Os06g0589500 Os06g0589500 protein, Oryza sativa [A0A0N7KMC2]

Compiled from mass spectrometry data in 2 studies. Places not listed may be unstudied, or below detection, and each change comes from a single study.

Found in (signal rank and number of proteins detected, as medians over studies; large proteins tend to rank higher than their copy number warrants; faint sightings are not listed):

  seed  no. 2100 of 6000 (1 study)
  leaf  no. 4300 of 7500 (1 study)

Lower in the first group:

  150 mM NaCl (12 h) vs untreated — leaves of two-week-old hydroponically grown rice plants — 1.6-fold (n=3)